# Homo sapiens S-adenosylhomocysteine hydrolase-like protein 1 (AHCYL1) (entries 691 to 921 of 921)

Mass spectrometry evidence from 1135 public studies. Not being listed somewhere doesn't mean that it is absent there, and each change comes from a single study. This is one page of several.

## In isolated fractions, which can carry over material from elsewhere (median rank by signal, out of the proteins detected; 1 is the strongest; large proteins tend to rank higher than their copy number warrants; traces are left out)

- hippocampus, RIPA buffer extract	#150 of 4200 (1 study)
- spinal cord, synaptoneurosomes	#180 of 5500 (1 study)
- apoptotic bodies, extracellular vesicles	#170 of 2200 (1 study)
- white matter, extracellular vesicles	#260 of 3500 (1 study)
- frontal cortex, high-speed pellet	#160 of 1100 (1 study)
- hippocampus, lysis buffer extract	#310 of 4300 (1 study)
- LS1034 cells, culture medium	#400 of 5700 (1 study)
- PANC-1 cells, extracellular vesicles	#270 of 2500 (1 study)
- Jurkat cells, extracellular vesicles	#370 of 4600 (1 study)
- cerebral cortex, microvessels	#450 of 6100 (1 study)
- breast adipose tissue, extracellular vesicles	#300 of 2300 (1 study)
- brain microvessels, microvessels	#250 of 1600 (1 study)
- Huh7 cells, cytoplasm	#510 of 5700 (1 study)
- frontal cortex, aggregate-depleted supernatant	#270 of 1500 (1 study)
- cerebral cortex, synaptoneurosomes	#540 of 5400 (1 study)
- retina, RIPA buffer extract	#510 of 4600 (1 study)
- brain, total lysate	#250 of 1100 (1 study)
- appendix, lysosome-enriched fraction	#360 of 2100 (1 study)
- retina, lysis buffer extract	#520 of 4400 (1 study)
- prefrontal cortex, large extracellular vesicles	#270 of 1100 (1 study)
- HEK293T cells, extracellular vesicles	#500 of 3400 (2 studies, 490 to 510)
- A549 cells, early endosomes (Homo sapiens with Influenza A virus)	#760 of 7400 (1 study)
- Brodmann area 39 cortex, sarkosyl-insoluble fraction	#320 of 1200 (1 study)
- A549 cells, late endosomes (Homo sapiens with Influenza A virus)	#770 of 7200 (1 study)
- HEK293T cells, gel filtration complex fractions	#360 of 1500 (1 study)
- HEK293T cells, microsomes	#770 of 6400 (1 study)
- urine, extracellular vesicles	#410 of 1700 (1 study)
- HEK293T cells, REEP5-positive ER membrane vesicles	#600 of 3700 (1 study)
- A549 cells, culture medium	#380 of 1400 (1 study)
- fibroblasts, cytosol	#800 of 6100 (1 study)
- K562 cells, lysosomal insoluble fraction	#620 of 3600 (1 study)
- fibroblasts, cytosol (Homo sapiens with Murine respirovirus)	#810 of 5900 (1 study)
- LAPC-4 cells, extracellular vesicles	#820 of 5600 (1 study)
- brain white matter, myelin	#750 of 4600 (1 study)
- HEK293 cells, cytosol	#660 of 3500 (1 study)
- brain, sarkosyl-insoluble fraction	#570 of 2500 (1 study)
- rhabdomyosarcoma cells, membranes	#770 of 4500 (1 study)
- MEG-01 cells, secretome	#570 of 2300 (1 study)
- seminal plasma, extracellular vesicles	#560 of 2200 (1 study)
- K562 cells, lysosomes	#730 of 3700 (1 study)
- bronchoalveolar lavage fluid, depleted of abundant proteins	#490 of 1700 (1 study)
- angular gyrus, Sarkosyl-soluble fraction	#800 of 4000 (1 study)
- glioblastoma cells, mitochondria-associated membranes	#1100 of 7500 (1 study)
- SW480 cells, extracellular vesicles	#580 of 2000 (1 study)
- HT-29 cells, extracellular vesicles	#640 of 2300 (1 study)
- bronchial epithelial cells, mucus	#840 of 4000 (1 study)
- nasal epithelial cells, mucus	#880 of 4000 (1 study)
- HEK293T cells, lysosomes	#750 of 2700 (1 study)
- HEK293 cells, soluble fraction	#980 of 4200 (1 study)
- virions (Zaire ebolavirus with Homo sapiens)	#880 of 3300 (1 study)
- vascular smooth muscle cells, extracellular vesicles	#980 of 3900 (1 study)
- Expi293F cells, extracellular vesicles	#850 of 2900 (1 study)
- BLaER1 cells, chromatin	#1100 of 4800 (1 study)
- MDA-MB-231 cells, cytosol	#1100 of 4200 (1 study)
- neuroblastoma xenograft, plasma membrane	#1100 of 4400 (1 study)
- plasma cells, cell surface	#1000 of 3500 (1 study)
- iPSC-derived astrocytes, extracellular vesicles	#1100 of 3600 (1 study)
- HEK293F cells, cytoplasm	#1400 of 5700 (1 study)
- K562 cells, NP-40-soluble fraction	#1400 of 5400 (1 study)
- angular gyrus, sarkosyl-insoluble fraction	#1700 of 7500 (1 study)

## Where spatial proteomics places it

- cytosol	U2OS cells, HFFF2 cells, HEK293 cells, SGBS adipocytes, SGBS preadipocytes, iNeurons
- cytoplasm	MRC-5 cells, fibroblasts, liver

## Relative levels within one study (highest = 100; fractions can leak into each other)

- biliary tract cancer cell lines 100, kidney cancer cell lines 86, central nervous system cancer cell lines 79, thyroid cancer cells 73, down to autonomic ganglia cancer cell lines 35
- RERF-LC-KJ cells 100, ABC-1 cells 61, PC-3 cells 21
- HCC38 cells 100, BT-20 cells 88, HCC1419 cells 81, CAL-51 cells 78, down to MCF7 cells 54
- hepatic stellate cells 100, Kupffer cells 59, liver sinusoidal endothelial cells 49, hepatocytes 20
- Kasumi-1 cells 100, SET-2 cells 96, KG-1 cells 88, UT-7 cells 88, down to MM6 cells 26
- SK-MEL-3 cells 100, G-361 cells 89, A375 cells 60, SK-MEL-1 cells 57, down to SH-4 cells 47
- 2102Ep cells 100, embryonic stem cells 63, foreskin fibroblasts 36
- fractions of trophectoderm stem cells: extracellular vesicles 100, whole 38, nanovesicles 33
- U2OS cells 100, RPE1 cells 91, HEK293T cells 77, HCT116 cells 52
- HuH-1 cells 100, HLF cells 99, Huh7 cells 91, SNU-387 cells 91, down to SNU-182 cells 36
- SW1990 cells 100, MIA PaCa-2 cells 66, HPAC cells 64, PANC-1 cells 45, down to Panc 10.05 cells 9
- GAMG cells 100, LNCaP cells 70, HEK293 cells 62, Jurkat cells 43, down to HepG2 cells 12
- PH5CM-LTb1 cells 100, HuH-1 cells 25, HLF cells 25, Huh7 cells 23, down to PH5CH-LTm cells 6
- MOLM-16 cells 100, NOMO-1 cells 82, K562 cells 34
- fractions of MDA-MB-231 cells: small extracellular vesicles 100, blebbisomes 77, motile vesicles 45, large extracellular vesicles 28

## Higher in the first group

- human 22Rv1 prostate cancer cells vs human RWPE-1 benign prostate epithelial cells | 22Rv1 prostate cancer cells vs benign RWPE-1 cells, both in MEM | 1.6× (n=3)
- human A549 cells expressing doxycycline-induced V5-tagged proteins | IFNα (500 U/ml, 16 h) vs no IFNα, in V5-EGFP expressing cells | 2.7× (n=3)
- primary human brain microvascular endothelial cells | paraquat (100 µM, 24 h) vs untreated | quantified only in paraquat (n=3)
- human Calu-3 cells | SARS-CoV-2 infection (24 h) vs mock | 1.3× (n=3)
- 10-week cortical organoids differentiated from human induced pluripotent stem cells vs human induced pluripotent stem cells (UCLiOO017-A-1 line) | cortical organoids (IDMA medium) vs undifferentiated iPSCs | 1.9× (n=3)
- 10-week cortical organoids differentiated from human induced pluripotent stem cells vs human induced pluripotent stem cells (UCLiOO017-A-1 line) | cortical organoids (BrainPhys medium) vs undifferentiated iPSCs | 2.7× (n=3)
- cultured human cells | FBL knockdown vs scrambled control, 96 h | 1.4× (n=3)
- human neocortex-derived neuroepithelial stem cell cultures | 30 days of differentiation vs undifferentiated stem cells | 1.7× (n=3)
- human neocortex-derived neuroepithelial stem cell cultures | 60 days of differentiation vs undifferentiated stem cells | 1.7× (n=3)
- human neocortex-derived neuroepithelial stem cell cultures | 90 days of differentiation vs undifferentiated stem cells | 1.8× (n=3)
- embryoid bodies differentiated from human HS980 embryonic stem cells vs human HS980 embryonic stem cells | embryoid body differentiation vs undifferentiated stem cells | 1.3× (n=3)
- 3D spheroids of primary human hepatocytes | serum-free substitute vs fetal bovine serum at seeding, 2 weeks culture | 1.5× (n=4)
- polysomes isolated from human Huh7 cells | poliovirus (4 h) vs mock | quantified only in Polio 4 h (n=3)
- human hiPSC-derived Ngn2-induced neurons vs human hiPSCs | Ngn2-induced neurons (18 days) vs hiPSCs | 3× (n=2)
- human iPSC-derived cells carrying doxycycline-inducible NGN2, cultured feeder-free | day 7 of neuronal induction vs undifferentiated iPSCs | 1.6× (n=3)
- human iPSC-derived cells carrying doxycycline-inducible NGN2, cultured feeder-free | day 14 of neuronal induction vs undifferentiated iPSCs | 1.8× (n=3)
- human jejunal enteroids derived from adult stem cells | basal-out suspension culture vs Matrigel culture, both in differentiation medium for 6 days | 2.5× (n=4)
- human jejunal enteroids derived from adult stem cells | apical-out suspension culture vs Matrigel culture, both in differentiation medium for 6 days | 3.3× (n=4)
- human K562 leukemia cells | CDS2 knockout vs control sgRNA | 1.5× (n=4)
- lysosomes isolated by Lyso-IP from human K562 CRISPRi cells (total lysosomal extract) | MYLIP knockdown vs non-targeting control | 1.8× (n=3)
- lysosomes isolated by Lyso-IP from human K562 CRISPRi cells (total lysosomal extract) | ATP6V1E1 knockdown vs non-targeting control | 3.5× (n=3)
- human K562 chronic myeloid leukemia cells and their imatinib-resistant derivative ImR | imatinib-resistant ImR vs parental K562, both drug-free | 1.4× (n=4)
- formalin-fixed paraffin-embedded non-small cell lung cancer tissue | lung adenocarcinoma vs squamous cell carcinoma | 1.5× (n=14)
- human MCF7 breast cancer cells | miR-200c knockout vs wild type, both treated with 5 µM doxorubicin for 6 h | 1.5× (n=3)
- human MCF7 breast cancer cells | STARD7 shRNA knockdown vs control shRNA | 1.7× (n=3)
- primary human monocyte-derived macrophages differentiated in vitro from blood CD14+ monocytes | M2a (M-CSF, then IL-4 and IL-13) vs M1 (GM-CSF, then LPS and IFN-γ) | 2.7× (n=4)
- primary human monocyte-derived macrophages differentiated in vitro from blood CD14+ monocytes | M2c (M-CSF, then IL-10) vs M1 (GM-CSF, then LPS and IFN-γ) | 2.1× (n=4)
- human PANC-1 pancreatic cancer cells | RMC-7977 (168 h) vs DMSO | 2.9× (n=3)
- human PC3 prostate cancer cells vs human RWPE-1 benign prostate epithelial cells | PC3 prostate cancer cells vs benign RWPE-1 cells, both in MEM | 1.6× (n=3)
- human RD embryonal rhabdomyosarcoma cells | STAU1 knockdown vs control | 1.5× (n=3)
- human ReNcell neural stem cells differentiated into neurons | day 8 vs day 0 of neuronal induction, 2D culture | 1.7× (n=2)
- human ReNcell neural stem cells differentiated into neurons | day 18 vs day 0 of neuronal induction, 2D culture | 1.8× (n=2)
- human ReNcell neural stem cells differentiated into neurons | day 3 vs day 0 of neuronal induction, 3D culture | 1.6× (n=2)
- human ReNcell neural stem cells differentiated into neurons | day 8 vs day 0 of neuronal induction, 3D culture | 1.9× (n=2)
- human ReNcell neural stem cells differentiated into neurons | day 18 vs day 0 of neuronal induction, 3D culture | 2.1× (n=2)
- human RPE1 cells arrested in G1 with palbociclib | palbociclib alone (enlarged) vs palbociclib plus Torin1 for 6 days | 1.6× (n=3)
- human SH-SY5Y neuroblastoma cells | heterozygous USP7 knockout vs wild type, differentiated | 1.7× (n=3)
- human SH-SY5Y neuroblastoma cells | differentiation for 10 days vs undifferentiated, wild type | 2.6× (n=3)
- laser-microdissected grey matter of temporal cortex from human post-mortem brain | semantic dementia vs non-demented controls | 1.9× (n=22)
- chromatin fraction of human U2OS cells | H2O2 (5 min) vs untreated | 1.7× (n=4)
- chromatin fraction of human U2OS cells | H2O2 (20 min) vs untreated | 2.6× (n=4)
- chromatin fraction of human U2OS cells | H2O2 (60 min) vs untreated | 2.4× (n=4)

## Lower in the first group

- extracellular vesicles isolated from human amniotic fluid | term vs second trimester gestation | 2× (n=6)
- primary B cells isolated from human peripheral blood and cultured | EBV infection (2 days) vs uninfected | 1.3× (n=3)
- primary B cells isolated from human peripheral blood and cultured | EBV infection (7 days) vs uninfected | 1.4× (n=3)
- primary B cells isolated from human peripheral blood and cultured | EBV infection (14 days) vs uninfected | 1.5× (n=3)
- primary B cells isolated from human peripheral blood and cultured | EBV infection (28 days) vs uninfected | 1.5× (n=3)
- human bone marrow-derived mesenchymal stromal cells expanded in culture | adipogenic differentiation (14 days) vs undifferentiated | 2.2× (n=5)
- brain microvessels isolated from post-mortem human cortex | development group (neonates and infants) vs children and adults | 2.8× (n=10)
- colon tissue from colorectal cancer patients | colorectal cancer tumor vs adjacent normal tissue | 1.6× (n=45)
- laser-microdissected epithelial cells from human fallopian tube lesions and high-grade serous carcinoma | invasive carcinoma vs FOXJ1-negative epithelium | 1.6× (n=6)
- human gingival fibroblasts cultured in vitro | HSV-1 infection 72 h vs 0 h | 1.6× (n=3)
- human H460 lung cancer cells | TM9SF2 knockdown vs non-targeting shRNA control | 1.6× (n=3)
- human HCT116 cells | indisulam (24 h) vs DMSO | 2× (n=6)
- human FreeStyle 293-F (HEK293) suspension cells | AAV5 triple transfection (72 h) vs mock transfection | 1.6× (n=3)
- mitoplasts from human HEK293 cells | ATPAF1, ATPAF2 and FMC1 triple knockout vs wild type | 1.8× (n=2)
- extracellular vesicles from human HEK-293T cells | TSPAN2 overexpression vs CD63 overexpression | 1.7× (n=3)
- differentiated human HepaRG liver cells | 10 µM tebufenpyrad vs DMSO, 24 h | 1.6× (n=3)
- human HFF-1 foreskin fibroblasts | HCMV infection (48 h) vs mock, in wild-type cells | 1.5× (n=4)
- human HFF-1 foreskin fibroblasts | HCMV infection (72 h) vs mock, in wild-type cells | 1.5× (n=4)
- H9 human embryonic stem cells differentiating into induced neurons by NGN2 induction | day 4 vs day 0 of neuronal differentiation | 1.4× (n=2)
- H9 human embryonic stem cells differentiating into induced neurons by NGN2 induction | day 6 vs day 0 of neuronal differentiation | 1.7× (n=2)
- H9 human embryonic stem cells differentiating into induced neurons by NGN2 induction | day 8 vs day 0 of neuronal differentiation | 1.7× (n=2)
- H9 human embryonic stem cells differentiating into induced neurons by NGN2 induction | day 10 vs day 0 of neuronal differentiation | 1.8× (n=2)
- H9 human embryonic stem cells differentiating into induced neurons by NGN2 induction | day 12 vs day 0 of neuronal differentiation | 2.1× (n=2)
- human iPSC-derived NGN2-induced glial-free excitatory neurons (igNeurons) differentiated from iPSCs | 9 days of differentiation vs undifferentiated iPSCs | 1.8× (n=3)
- human induced pluripotent stem cells 201B7 vs human dermal fibroblasts HDF1388 in culture | iPSC 201B7 vs parental dermal fibroblasts | 2.7× (n=3)
- human iPSC-derived cardiomyocytes | day 60 vs day 5 of maturation, wild type | 3.5× (n=3)
- human iPSC-derived cardiomyocytes | day 60 vs day 5 of maturation, cTnC D65A mutant | 2× (n=3)
- human iPSC-derived endothelial cells vs human induced pluripotent stem cells | iPSC-derived endothelial cells (day 21) vs undifferentiated iPSCs | 2.5× (n=3)
- human KOLF2.1J iPSCs differentiated into neurons in culture | day 7 of neuronal differentiation vs undifferentiated iPSCs | 3.1× (n=5)
- human KOLF2.1J iPSCs differentiated into neurons in culture | day 10 of neuronal differentiation vs undifferentiated iPSCs | 1.9× (n=5)
- human KOLF2.1J iPSCs differentiated into neurons in culture | day 14 of neuronal differentiation vs undifferentiated iPSCs | 2.8× (n=5)
- human KOLF2.1J iPSCs differentiated into neurons in culture | day 21 of neuronal differentiation vs undifferentiated iPSCs | 2.7× (n=5)
- human KOLF2.1J iPSCs differentiated into neurons in culture | day 28 of neuronal differentiation vs undifferentiated iPSCs | 2.5× (n=5)
- human Ff-I01 iPSCs differentiated into hepatocyte-like cells in 2D culture | day 4 of differentiation vs day 0 iPSCs | 2.6× (n=2)
- human Ff-I01 iPSCs differentiated into hepatocyte-like cells in 2D culture | day 7 of differentiation vs day 0 iPSCs | 2.6× (n=3)
- human Ff-I01 iPSCs differentiated into hepatocyte-like cells in 2D culture | day 9 of differentiation vs day 0 iPSCs | 2.1× (n=3)
- human Ff-I01 iPSCs differentiated into hepatocyte-like cells in 2D culture | day 11 of differentiation vs day 0 iPSCs | 1.8× (n=3); this study has 2 more such comparisons
- fresh-frozen tumour tissue from patients with liver or bile duct cancers | hepatocellular carcinoma vs intrahepatic cholangiocarcinoma on normal liver | 2.9× (n=6)
- formalin-fixed paraffin-embedded liver tissue from patients with hepatocellular carcinoma | lymphocyte-rich hepatocellular carcinoma vs adjacent normal tissue | 1.7× (n=13)
- immune cell-depleted cell pellets (tumor, hepatocyte and stromal cells) from liver tissue of patients with hepatocellular carcinoma | hepatocellular carcinoma tumor vs adjacent non-tumorous liver | 1.6× (n=29)
- primary non-small cell lung tumours from patients | squamous cell carcinoma vs adenocarcinoma | 1.6× (n=24)
- human MCF7 breast cancer cells | long-term estrogen-deprived (LTED) vs parental, both serum-starved and unstimulated | 1.7× (n=3)
- human MCF7 breast cancer cells | tamoxifen-resistant (TAMR) vs parental, both serum-starved and unstimulated | 2.2× (n=3)
- human MCF7 breast cancer cells | long-term estrogen-deprived (LTED) cells in their own estrogen-free medium vs parental cells in normal medium | 1.6× (n=3)
- human MCF7 breast cancer cells | long-term estrogen deprivation vs parental regular medium | 1.5× (n=3)
- human MHH-ES-1 Ewing sarcoma cells with doxycycline-inducible EWSR1-FLI1 shRNA | doxycycline-induced EWSR1-FLI1 knockdown vs untreated | 2.1× (n=3)
- CD14+ monocytes purified from human peripheral blood and cultured 4 h in RPMI with 5% FCS | LPS (100 ng/ml, 4 h) vs unstimulated | 2× (n=5)
- primary human myotubes differentiated in culture from skeletal muscle myoblasts in serum-free medium | day 10 vs day 1 of differentiation, without IGF1 | 1.9× (n=4)
- primary human myotubes differentiated in culture from skeletal muscle myoblasts in serum-free medium | day 10 vs day 1 of differentiation, with IGF1 | 1.7× (n=4)
- human NCI-H1944 lung adenocarcinoma cells | IFN-γ (48 h) vs no IFN-γ, both with PTP4A1 siRNA | 1.3× (n=3)
- formalin-fixed paraffin-embedded pancreas tissue from people | acinar cell carcinoma vs normal | 2.8× (n=9)
- formalin-fixed paraffin-embedded pancreas tissue from people | pancreatoblastoma vs normal | 3.3× (n=9)
- formalin-fixed paraffin-embedded pancreas tissue from people | pancreatic ductal adenocarcinoma vs normal | 2.5× (n=9)
- human PaTu-8902 pancreatic cancer cells | 5 uM brequinar (7 days) vs DMSO | 1.8× (n=3)
- single human PC3 prostate cancer cells | cisplatin-induced drug-resistant cells vs parental | 1.9× (n=72)
- human PSN1 pancreatic cancer cells | JNJ-64619178 plus indisulam (96 h) vs DMSO | 1.5× (n=8)
- tissue-engineered human veins | reconditioning with whole blood vs decellularized | 1.5× (n=15)

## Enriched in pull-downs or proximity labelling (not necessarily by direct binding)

- streptavidin pull-downs from human 16HBE bronchial epithelial cells | CAR-BirA BioID vs control construct | 92× (n=4)
- streptavidin pull-downs of biotinylated proteins from CD9-knockout human A549 lung epithelial cells | CD9-TurboID vs cytosolic TurboID, 30 min biotin | 11× (n=3)
- streptavidin pull-downs of biotinylated proteins from CD9-knockout human A549 lung epithelial cells | CD9-TurboID vs cytosolic TurboID, 60 min biotin | 23× (n=3)
- streptavidin pull-downs of biotinylated proteins from CD9-knockout human A549 lung epithelial cells | CD9-TurboID vs cytosolic TurboID, 240 min biotin | 18× (n=3)
- streptavidin pull-downs of biotinylated proteins from human cells with doxycycline-inducible TurboID fusions | RAF1 catalytic domain-TurboID vs GFP-TurboID, both amino acid starved for 30 min | 2.1× (n=3)
- His-tag pull-downs from cultured human cells | His-VAPA pull-down vs His-GFP alone | 15× (n=4)
- anti-FLAG pull-downs from human DU145 cells | SpCas9-Flag pull-down vs negative control pull-down | quantified only in SpCas9-Flag (n=3)
- anti-GFP pull-downs from human HEK293 cells expressing ZCCHC4-GFP vs anti-GFP pull-downs from human HEK293 cells expressing GFP | ZCCHC4-GFP pull-down vs GFP alone | quantified only in ZCCHC4-GFP (n=6)
- proximity-labelled proteins in human Flp-In T-REx 293 UPF3B knockout cells | TurboID-UPF3B wild type vs TurboID control | 5× (n=3)
- streptavidin pull-downs of biotinylated proteins from human HEK293 cells | TurboID-CFTR WT pull-down vs non-transfected cells | quantified only in TurboID-CFTR WT (n=4)
- StrepTactin pull-downs from doxycycline-induced human HEK 293 cells overexpressing a Strep-HA-tagged bait | SLC4A2 pull-down vs GFP alone | quantified only in SLC4A2 (n=2)
- StrepTactin pull-downs from doxycycline-induced human HEK 293 cells overexpressing a Strep-HA-tagged bait | SLC4A3 pull-down vs GFP alone | quantified only in SLC4A3 (n=2)
- StrepTactin pull-downs from doxycycline-induced human HEK 293 cells overexpressing a Strep-HA-tagged bait | SLC4A4 pull-down vs GFP alone | quantified only in SLC4A4 (n=2)
- streptavidin pull-downs of miniTurbo proximity labelling in human Flp-In T-REx 293 cells | LYN-miniTurbo pull-down vs GFP-miniTurbo, both DMSO | 3.9× (n=3)
- anti-GFP pull-downs from human HEK293 cells | GFP-NRBP1 pull-down vs wild-type cells (no GFP), both treated with 0.5 M sorbitol for 30 min | 2.2× (n=5, technical repeats)
- GFP-Trap pull-downs from nuclear-enriched extracts of human HEK293 Flp-In T-REx cells | eGFP-FAN1 pull-down vs parental cells without GFP-FAN1 | 34× (n=4)
- anti-FLAG pull-downs from human HEK293T cells | FLAG-GABARAPL1 Y49A/L50A mutant pull-down vs control | 16× (n=2)
- streptavidin pull-downs of biotinylated proteins from human HEK-293T cells transduced with lentiviral constructs | TurboID::SQSTM1 pull-down vs TurboID alone | 2.9× (n=4)
- anti-FLAG pull-downs from human HEK293T cells | FLAG-USP19 pull-down vs FLAG-MXRA8 pull-down | 3.5× (n=4)
- anti-Flag pull-downs from human HEK293T cells | Flag-p62 pull-down vs empty vector pull-down | 34× (n=3)
- Strep-Tactin pull-downs from human HEK293T cells | AKAP2 pull-down vs empty vector pull-down | quantified only in AKAP2 bait (n=3)
- streptavidin pull-downs of biotinylated proteins from human MRC-5/hTERT lung fibroblasts expressing TurboID fusions | IFNAR2-TurboID vs Lyn11-GFP-TurboID, both with IFN-α2 for 60 min | quantified only in IFNAR2 60 min (n=3)
- streptavidin pull-downs from a human pancreatic cell line (KP4, Suit-2 or h6c7) expressing BirA* constructs | BirA*-KRasG12V pull-down vs BirA* alone, cells on plastic dishes | 2.2× (n=3)

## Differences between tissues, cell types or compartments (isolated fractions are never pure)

- Homo sapiens | embryonal carcinoma cells vs foreskin fibroblasts | 2.9× higher (n=3)
- archival FFPE triple-negative breast cancer tissue, laser-microdissected cellular neighborhoods | immune-enriched vs tumor-enriched cellular neighborhood | 1.5× lower (n=4)
- Homo sapiens CD4+ T cells | nucleus vs cytosol, resting cells | 3.2× lower (n=3)
- Homo sapiens CD4+ T cells | membrane/organelle fraction vs cytosol, resting cells | 1.8× lower (n=3)
- cortical brain tissue of healthy adult humans | isolated cerebral vessels vs bulk cortical tissue | 3.9× lower (n=4)
- Homo sapiens cultured cells | nucleus vs cytoplasm in mock-infected cells | 6.2× lower (n=4)
- Homo sapiens | cultured fibroblasts vs cultured keratinocytes | 4.2× higher (n=5)
- Homo sapiens | embryonic stem cells vs foreskin fibroblasts | 1.7× higher (n=3)
- Homo sapiens | fibroblasts vs iPSCs | 1.5× higher (n=3)
- Homo sapiens | HCT116 vs HCT15 cells, both with BSA vehicle | 1.5× lower (n=6)
- Homo sapiens HEK293F cells | nuclear fraction vs cytoplasmic fraction | 2× lower (n=4)
- human HEK293T cells expressing cleavable epitope-tagged SEC61b | microsomes vs cell lysate | 1.5× lower (n=3)
- Homo sapiens | hepatic stellate cells vs hepatocytes | 5.4× higher (n=3)
- Homo sapiens | HLE cells vs PH5CH hepatocytes | 2.2× higher (n=3)
- Homo sapiens | HT-29 cells vs iPSCs | 1.3× higher (n=3)
- Homo sapiens | HUVECs vs iPSCs | 3.5× lower (n=3)
- sorted cells of the IDH1-mutant astrocytoma-derived line LGG275 after growth factor withdrawal | CD44-negative GLAST-negative oligodendrocyte-like cells vs CD44-positive GLAST-positive astrocyte-like cells | 3× lower (n=3)
- Homo sapiens | liver sinusoidal endothelial cells vs hepatocytes | 2.5× higher (n=3)
- extracellular vesicles from human MDA-MB-231 breast cancer cells | MoVes vs small EVs | 2.1× lower (n=3)
- human neural stem cells | nucleus vs cytosol | 1.7× lower (n=4)
- Homo sapiens prefrontal cortex | large EVs vs small EVs, both from non-demented controls | 5.4× higher (n=3, technical repeats)
- human SW480 colorectal cancer cells | small extracellular vesicles vs cell lysate | quantified only in SW480 sEV (n=3)
- human SW480 colorectal cancer cells | large extracellular vesicles vs cell lysate | quantified only in SW480 lEV (n=3)
- human SW480 colorectal cancer cells | small membrane-bound remnants vs cell lysate | quantified only in SW480 sMB-R (n=3)
- human SW620 colorectal cancer cells | small extracellular vesicles vs cell lysate | quantified only in SW620 sEV (n=3)
- human SW620 colorectal cancer cells | large extracellular vesicles vs cell lysate | quantified only in SW620 lEV (n=3)
- human SW620 colorectal cancer cells | small membrane-bound remnants vs cell lysate | quantified only in SW620 sMB-R (n=3)
- Homo sapiens trophectoderm stem cells | extracellular vesicles vs whole cell lysate | 2.8× higher (n=6)

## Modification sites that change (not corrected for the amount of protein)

- K40 acetylation (O43865): human JJN3 multiple myeloma cells | KANSL2 knockout vs wild type | 1.5× lower (n=4)
- S2 phosphorylation (O43865): human cardiac myocytes (HCM) in culture | 10% serum (10 min) vs untreated | 2.4× higher (n=4)
- S68 phosphorylation (O43865): human BL-2 Burkitt lymphoma cells | 30 min anti-IgM stimulation vs unstimulated, both with DMSO solvent | 1.9× lower (n=2)
- Y28 phosphorylation (O43865): human BL-2 Burkitt lymphoma cells | 30 min anti-IgM stimulation vs unstimulated, both with DMSO solvent | 1.7× higher (n=2)